Proteins in matrix microvesicles released by electrically stimulated mouse MC3T3-E1 osteoblasts [1-217 of 653]

Mouse MC3T3-E1 pre-osteoblasts were grown on capacitive stimulators with thin interdigitated electrodes, which delivered a 60 kHz high-frequency electrical field for 30 minutes a day. Conditioned medium was collected at each medium change from day 7 to day 28 of culture. It was cleared of cells and debris by low- and medium-speed spins, and the vesicles were then pelleted by ultracentrifugation. Osteoblast matrix vesicles carry enzymes and phospholipids thought to seed mineral deposition in the bone matrix.

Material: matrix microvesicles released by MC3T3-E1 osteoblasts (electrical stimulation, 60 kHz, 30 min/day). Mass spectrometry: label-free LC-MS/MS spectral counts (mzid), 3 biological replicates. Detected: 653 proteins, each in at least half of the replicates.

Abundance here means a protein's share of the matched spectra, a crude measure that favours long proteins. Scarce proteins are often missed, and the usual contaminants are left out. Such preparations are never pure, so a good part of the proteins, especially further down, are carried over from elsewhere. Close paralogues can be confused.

Rank,Gene name,Name,Amount (%),Detected in,Usual location
1,Fn1,Fibronectin,16,3/3,secreted and extracellular space
2,Col1a1,Collagen alpha-1(I) chain,7.6,3/3,secreted and extracellular space
3,Hspg2,Basement membrane-specific heparan sulfate proteoglycan core protein,5.2,3/3,
4,Col1a2,Collagen alpha-2(I) chain,4.3,3/3,secreted and extracellular space
5,Tnc,Tenascin,3.1,3/3,secreted and extracellular space
6,Col6a3,"Collagen, type VI, alpha 3",3,3/3,
7,Myh9,Myosin-9,1.6,3/3,cytoplasm and cytoskeleton
8,Pcolce,Procollagen C-endopeptidase enhancer 1,1.4,3/3,secreted
9,Col12a1,Collagen alpha-1(XII) chain,1.3,3/3,secreted and extracellular space
10,Lama4,Laminin subunit alpha-4,1.3,3/3,secreted and extracellular space
11,Col6a1,Collagen alpha-1(VI) chain,1.2,3/3,secreted and extracellular space
12,Lamc1,Laminin subunit gamma-1,1.1,3/3,
13,Nid2,Nidogen-2,1,3/3,secreted and extracellular space
14,Lamb2,Laminin subunit beta-2,0.82,3/3,secreted and extracellular space
15,Col6a2,Collagen alpha-2(VI) chain,0.8,3/3,secreted and extracellular space
16,Lamb1,Laminin subunit beta-1,0.79,3/3,
17,Vcp,Transitional endoplasmic reticulum ATPase,0.78,3/3,cytoplasm and cytosol
18,Hsp90ab1,Heat shock protein HSP 90-beta,0.75,3/3,cytoplasm and melanosome
19,Agrn,Agrin,0.63,3/3,
20,Gas6,Growth arrest-specific protein 6,0.59,3/3,secreted
21,Postn,Periostin,0.58,3/3,Golgi and secreted
22,App,Amyloid-beta A4 protein,0.57,3/3,
23,Pdia4,Protein disulfide-isomerase A4,0.56,3/3,
24,Hsp90b1,Endoplasmin,0.52,3/3,endoplasmic reticulum and sarcoplasmic reticulum lumen
25,Thbs2,Thrombospondin-2,0.52,3/3,
26,Cltc,Clathrin heavy chain 1,0.51,3/3,cytoplasmic vesicle membrane and membrane
27,Anxa6,Annexin,0.5,3/3,
28,Emilin1,EMILIN-1,0.47,3/3,secreted and extracellular space
29,Actb,"Actin, cytoplasmic 1",0.47,3/3,cytoplasm and cytoskeleton
30,Lrp1,Low density lipoprotein receptor-related protein 1,0.47,3/3,
31,Ahnak,AHNAK nucleoprotein (desmoyokin),0.47,3/3,
32,Thbs1,Thrombospondin-1,0.47,3/3,secreted and cell surface
33,Tnn,Tenascin-N,0.46,3/3,secreted and extracellular space
34,Serpinf1,Pigment epithelium-derived factor,0.46,3/3,secreted and melanosome
35,Calr,Calreticulin,0.46,3/3,endoplasmic reticulum and cytoplasm
36,Hsp90aa1,Heat shock protein HSP 90-alpha,0.45,3/3,nucleus and cytoplasm
37,Spp1,Osteopontin,0.41,3/3,
38,Htra1,Serine protease HTRA1,0.41,3/3,cell membrane and secreted
39,Matn4,Matrilin-4,0.39,3/3,
40,Fndc1,Fibronectin type III domain-containing 1,0.38,3/3,
41,Gpc1,Glypican-1,0.36,3/3,cell membrane and endosome
42,Mvp,Major vault protein,0.33,3/3,
43,Lmna,Prelamin-A/C,0.33,3/3,nucleus and nucleoplasm
44,Loxl4,Lysyl oxidase homolog 4,0.33,3/3,secreted and extracellular space
45,Tubb5,Tubulin beta-5 chain,0.33,3/3,cytoplasm and cytoskeleton
46,Hspa8,Heat shock cognate 71 kDa protein,0.32,3/3,cytoplasm and melanosome
47,Mmp2,72 kDa type IV collagenase,0.31,3/3,secreted and extracellular space
48,Tln1,Talin-1,0.29,3/3,cell projection and ruffle membrane
49,Msn,Moesin,0.28,3/3,cell membrane and cytoplasm
50,Ecm1,Extracellular matrix protein 1,0.27,3/3,secreted and extracellular space
51,Ltbp3,Latent-transforming growth factor beta-binding protein 3,0.27,3/3,secreted and extracellular space
52,Pdcd6ip,Programmed cell death 6-interacting protein,0.27,3/3,cytoplasm and cytosol
53,P4hb,Protein disulfide-isomerase,0.26,3/3,endoplasmic reticulum and melanosome
54,Pkm,Pyruvate kinase PKM,0.26,3/3,cytoplasm and nucleus
55,Anxa2,Annexin A2,0.25,3/3,secreted and extracellular space
56,Gapdh,Glyceraldehyde-3-phosphate dehydrogenase,0.25,3/3,
57,Loxl3,Lysyl oxidase homolog 3,0.25,3/3,secreted and extracellular space
58,Fst,Follistatin,0.24,3/3,
59,Matn2,Matrilin-2,0.24,3/3,secreted
60,Aplp2,Amyloid-like protein 2,0.24,3/3,
61,Ncl,Nucleolin,0.24,3/3,nucleus and nucleolus
62,Flna,Filamin-A,0.23,3/3,cytoplasm and cell cortex
63,Mfge8,Lactadherin,0.23,3/3,membrane and secreted
64,Anxa4,Annexin A4,0.23,3/3,zymogen granule membrane
65,Actc1,"Actin, alpha cardiac muscle 1",0.22,3/3,cytoplasm and cytoskeleton
66,Mme,Neprilysin,0.21,3/3,cell membrane
67,Dync1h1,Cytoplasmic dynein 1 heavy chain 1,0.21,3/3,cytoplasm and cytoskeleton
68,Ehd1,EH domain-containing protein 1,0.21,3/3,recycling endosome membrane and early endosome membrane
69,Anxa5,Annexin A5,0.21,3/3,
70,Gsn,Gelsolin,0.2,3/3,cytoplasm and cytoskeleton
71,Eif3a,Eukaryotic translation initiation factor 3 subunit A,0.2,3/3,cytoplasm and cytoskeleton
72,Edil3,EGF-like repeat and discoidin I-like domain-containing protein 3,0.2,3/3,secreted
73,H4c1,Histone H4,0.2,3/3,nucleus and chromosome
74,C3,Complement C3,0.2,3/3,secreted and cell surface
75,Eif3c,Eukaryotic translation initiation factor 3 subunit C,0.19,3/3,cytoplasm
76,Eno1,Alpha-enolase,0.19,3/3,cytoplasm and cell membrane
77,Uso1,General vesicular transport factor p115,0.18,3/3,cytoplasm and cytosol
78,Cand1,Cullin-associated NEDD8-dissociated protein 1,0.18,3/3,cytoplasm and nucleus
79,Anxa1,Annexin A1,0.18,3/3,nucleus and cytoplasm
80,Tgfb1,Transforming growth factor beta-1 proprotein,0.18,3/3,secreted and extracellular space
81,Eef1a1,Elongation factor 1-alpha 1,0.18,3/3,cytoplasm and nucleus
82,Pgk1,Phosphoglycerate kinase 1,0.18,3/3,cytoplasm and cytosol
83,Epb41l2,Band 4.1-like protein 2,0.17,3/3,cytoplasm and cytoskeleton
84,Tuba4a,Tubulin alpha chain,0.17,3/3,
85,Eef2,Elongation factor 2,0.17,3/3,cytoplasm and nucleus
86,Gdi2,Rab GDP dissociation inhibitor beta,0.17,3/3,cytoplasm and membrane
87,Npm1,Nucleophosmin,0.17,3/3,nucleus and nucleolus
88,Vcl,Vinculin,0.17,3/3,cell membrane and cell junction
89,Npnt,Nephronectin,0.17,3/3,
90,Gns,N-acetylglucosamine-6-sulfatase,0.16,3/3,lysosome
91,Aebp1,Adipocyte enhancer-binding protein 1,0.16,3/3,secreted and cytoplasm
92,Serpinh1,Serpin H1,0.16,3/3,endoplasmic reticulum
93,Itgb1,Integrin beta-1,0.16,3/3,cell membrane and cell projection
94,Itga10,"Integrin, alpha 10",0.16,3/3,
95,Col3a1,Collagen alpha-1(III) chain,0.16,3/3,secreted and extracellular space
96,Lgals3bp,Galectin-3-binding protein,0.16,3/3,secreted and extracellular space
97,Pltp,Phospholipid transfer protein,0.15,3/3,secreted and nucleus
98,Anxa11,Annexin A11,0.15,3/3,cytoplasm and melanosome
99,Pros1,Vitamin K-dependent protein S,0.15,3/3,secreted
100,5430419D17Rik,RIKEN cDNA 5430419D17 gene,0.14,3/3,
101,Rab7a,Ras-related protein Rab-7a,0.14,3/3,cytoplasmic vesicle and phagosome membrane
102,Ctnna1,Catenin alpha-1,0.14,3/3,cytoplasm and cytoskeleton
103,Pdia3,Protein disulfide-isomerase A3,0.14,3/3,endoplasmic reticulum and melanosome
104,Col15a1,Collagen alpha-1(XV) chain,0.14,3/3,secreted and extracellular space
105,Atp1a1,Sodium/potassium-transporting ATPase subunit alpha-1,0.14,3/3,cell membrane and basolateral cell membrane
106,Dpysl2,Dihydropyrimidinase-related protein 2,0.13,3/3,cytoplasm and cytosol
107,Bmp1,Bone morphogenetic protein 1,0.13,3/3,Golgi and secreted
108,Efemp2,EGF-containing fibulin-like extracellular matrix protein 2,0.13,3/3,
109,Itga11,Integrin alpha-11,0.13,3/3,
110,Fbln2,Fibulin-2,0.13,3/3,secreted and extracellular space
111,Aldoa,Fructose-bisphosphate aldolase,0.13,3/3,
112,Hspa5,Endoplasmic reticulum chaperone BiP,0.13,3/3,endoplasmic reticulum and melanosome
113,Ahcy,Adenosylhomocysteinase,0.12,3/3,cytoplasm and melanosome
114,Sdcbp,Syntenin-1,0.12,3/3,cell junction and focal adhesion
115,Olfml3,Olfactomedin-like protein 3,0.12,3/3,
116,Ogn,Mimecan,0.12,3/3,secreted and extracellular space
117,Pfn1,Profilin-1,0.12,3/3,cytoplasm and cytoskeleton
118,H2ax,Histone H2AX,0.12,2/3,nucleus and chromosome
119,Tgfbi,Transforming growth factor-beta-induced protein ig-h3,0.12,3/3,
120,Hdgf,Hepatoma-derived growth factor,0.11,3/3,nucleus and cytoplasm
121,Itgav,Integrin alpha-V,0.11,3/3,
122,Mmp13,Collagenase 3,0.11,3/3,secreted and extracellular space
123,Serpine2,Glia-derived nexin,0.11,3/3,secreted and extracellular space
124,St13,Hsc70-interacting protein,0.11,3/3,
125,Cfl1,Cofilin-1,0.11,3/3,nucleus and cytoplasm
126,Tuba1a,Tubulin alpha-1A chain,0.1,2/3,cytoplasm and cytoskeleton
127,Angptl2,Angiopoietin-related protein 2,0.1,3/3,secreted
128,Aspn,Asporin,0.1,3/3,secreted and extracellular space
129,Scpep1,Retinoid-inducible serine carboxypeptidase,0.1,3/3,secreted
130,Col5a2,Collagen alpha-2(V) chain,0.1,3/3,secreted and extracellular space
131,Nrdc,Nardilysin,0.1,3/3,mitochondrion and cell projection
132,Col5a1,Collagen alpha-1(V) chain,0.098,3/3,secreted and extracellular space
133,Ctsz,Cathepsin Z,0.098,3/3,lysosome
134,Pam,Peptidyl-glycine alpha-amidating monooxygenase,0.094,3/3,
135,Enpp2,Ectonucleotide pyrophosphatase/phosphodiesterase family member 2,0.094,3/3,
136,Ldha,L-lactate dehydrogenase,0.094,3/3,
137,H3c1,Histone H3.1,0.094,3/3,nucleus and chromosome
138,Tpi1,Triosephosphate isomerase,0.094,3/3,cytoplasm
139,Gnb1,Guanine nucleotide-binding protein G(I)/G(S)/G(T) subunit beta-1,0.093,3/3,
140,Ccdc80,Coiled-coil domain-containing protein 80,0.09,3/3,secreted and extracellular space
141,Cspg4,Chondroitin sulfate proteoglycan 4,0.09,3/3,cell membrane and apical cell membrane
142,Ptgfrn,Prostaglandin F2 receptor negative regulator,0.09,3/3,endoplasmic reticulum and Golgi
143,Eef1d,Elongation factor 1-delta,0.09,3/3,
144,Igsf10,Immunoglobulin superfamily member 10,0.09,3/3,secreted
145,Ppia,Peptidyl-prolyl cis-trans isomerase A,0.09,3/3,cytoplasm and secreted
146,Plcd1,"1-phosphatidylinositol 4,5-bisphosphate phosphodiesterase delta-1",0.09,3/3,
147,Srsf1,Serine/arginine-rich-splicing factor 1,0.089,3/3,
148,H2bc3,Histone H2B type 1-B,0.089,3/3,nucleus and chromosome
149,Arf3,ADP-ribosylation factor 3,0.089,3/3,Golgi and cytoplasm
150,Anpep,Aminopeptidase N,0.089,3/3,cell membrane
151,Myl12a,"Myosin, light chain 12A, regulatory, non-sarcomeric",0.086,3/3,
152,Rplp0,Large ribosomal subunit protein uL10,0.086,3/3,nucleus and cytoplasm
153,Tpp1,Tripeptidyl-peptidase 1,0.086,3/3,lysosome and melanosome
154,Ephx1,Epoxide hydrolase,0.085,3/3,
155,Marcks,Myristoylated alanine-rich C-kinase substrate,0.085,3/3,cell membrane and cytoplasm
156,Iqgap1,Ras GTPase-activating-like protein IQGAP1,0.085,3/3,cell membrane and nucleus
157,Eif3e,Eukaryotic translation initiation factor 3 subunit E,0.085,3/3,cytoplasm and nucleus
158,Mrc2,C-type mannose receptor 2,0.085,3/3,membrane
159,Copa,Coatomer subunit alpha,0.082,3/3,cytoplasm and Golgi
160,Srpx,Sushi-repeat-containing protein SRPX,0.082,3/3,
161,Phospho1,Phosphoethanolamine/phosphocholine phosphatase,0.082,3/3,extracellular vesicle
162,Actn1,Alpha actinin 1a,0.081,3/3,
163,Omd,Osteomodulin,0.081,3/3,secreted and extracellular space
164,Ltbp1,Latent-transforming growth factor beta-binding protein 1,0.081,3/3,secreted and extracellular space
165,Nid1,Nidogen-1,0.081,3/3,secreted and extracellular space
166,Eif3b,Eukaryotic translation initiation factor 3 subunit B,0.081,3/3,cytoplasm and stress granule
167,Gdf6,Growth/differentiation factor 6,0.081,3/3,secreted
168,Vim,Vimentin,0.081,3/3,
169,Idh1,Isocitrate dehydrogenase [NADP] cytoplasmic,0.081,3/3,cytoplasm and cytosol
170,Anxa7,Annexin A7,0.081,3/3,
171,Emilin2,EMILIN-2,0.081,3/3,
172,Pgam1,Phosphoglycerate mutase 1,0.081,3/3,
173,Ywhae,14-3-3 protein epsilon,0.08,3/3,nucleus and cytoplasm
174,Tpm1,Tropomyosin alpha-1 chain,0.078,3/3,
175,Fgfr1,Fibroblast growth factor receptor 1,0.077,3/3,cell membrane and nucleus
176,Nrp2,Neuropilin-2,0.077,3/3,membrane
177,Gnai2,Guanine nucleotide-binding protein G(i) subunit alpha-2,0.077,3/3,cytoplasm and cytoskeleton
178,Ctnnd1,Catenin delta-1,0.077,3/3,
179,Hnrnpu,Heterogeneous nuclear ribonucleoprotein U,0.077,3/3,nucleus and chromosome
180,Ehd3,EH domain-containing protein 3,0.077,3/3,recycling endosome membrane and cell membrane
181,Eif4g1,Eukaryotic translation initiation factor 4 gamma 1,0.077,3/3,
182,P10404,MLV-related proviral Env polyprotein,0.077,3/3,virion membrane and cell membrane
183,Prdx1,Peroxiredoxin-1,0.076,3/3,cytoplasm
184,Flnb,Filamin-B,0.076,3/3,cytoplasm and cell cortex
185,Ywhab,14-3-3 protein beta/alpha,0.073,3/3,cytoplasm and melanosome
186,Fam20c,Extracellular serine/threonine protein kinase FAM20C,0.073,3/3,Golgi and secreted
187,Eef1g,Elongation factor 1-gamma,0.073,3/3,
188,Lum,Lumican,0.073,3/3,secreted and extracellular space
189,Ptk7,Inactive tyrosine-protein kinase 7,0.072,3/3,membrane and cell junction
190,Fmod,Fibromodulin,0.072,3/3,secreted and extracellular space
191,Myh10,Myosin-10,0.072,3/3,
192,Ak1,Adenylate kinase isoenzyme 1,0.072,3/3,cytoplasm
193,Ubr4,E3 ubiquitin-protein ligase UBR4,0.072,3/3,cytoplasm and cytoskeleton
194,Cd9,CD9 antigen,0.069,3/3,cell membrane and membrane
195,Phgdh,D-3-phosphoglycerate dehydrogenase,0.068,3/3,
196,Rab2a,Ras-related protein Rab-2A,0.068,3/3,endoplasmic reticulum and melanosome
197,Hmgb1,High mobility group protein B1,0.068,3/3,nucleus and cytoplasm
198,Mgp,Matrix Gla protein,0.068,3/3,secreted
199,Psma7,Proteasome subunit alpha type-7,0.068,3/3,cytoplasm and nucleus
200,Naca,"Nascent polypeptide-associated complex subunit alpha, muscle-specific form",0.068,3/3,cytoplasm and nucleus
201,Cfh,Complement factor H,0.068,2/3,secreted
202,Bzw1,Basic leucine zipper and W2 domain-containing protein 1,0.068,2/3,
203,P4ha1,Prolyl 4-hydroxylase subunit alpha-1,0.068,3/3,endoplasmic reticulum
204,Myo1d,Unconventional myosin-Id,0.068,3/3,cytoplasm and perikaryon
205,Tpm2,Tropomyosin beta chain,0.068,3/3,
206,Os9,Protein OS-9,0.065,3/3,endoplasmic reticulum
207,F10,Coagulation factor X,0.064,3/3,secreted
208,Ctnnb1,Catenin beta-1,0.064,3/3,cytoplasm and nucleus
209,Comp,Cartilage oligomeric matrix protein,0.064,3/3,secreted and extracellular space
210,Hspa1a,Heat shock 70 kDa protein 1A,0.064,3/3,cytoplasm and nucleus
211,Prss23,Serine protease 23,0.064,3/3,secreted
212,Sfrp2,Secreted frizzled-related protein 2,0.064,3/3,secreted
213,Alpl,"Alkaline phosphatase, tissue-nonspecific isozyme",0.064,3/3,cell membrane and extracellular vesicle membrane
214,C4b,Complement C4-B,0.064,3/3,secreted and cell surface
215,Rplp2,Large ribosomal subunit protein P2,0.064,3/3,
216,Rhoa,Transforming protein RhoA,0.064,3/3,cell membrane and cytoplasm
217,Plod1,"Procollagen-lysine,2-oxoglutarate 5-dioxygenase 1",0.064,3/3,rough endoplasmic reticulum membrane

The most abundant proteins are extracellular matrix components: fibronectin, both type I collagen chains, perlecan (Hspg2), tenascin-C, type VI collagen, laminins and nidogen-2. This suggests that matrix aggregates co-sediment with vesicles in an ultracentrifuge pellet taken from conditioned medium. Known matrix vesicle components such as annexin A6, EMILIN-1 and osteopontin are also detected. Values are each protein's share of the sample's spectral counts, not absolute amounts.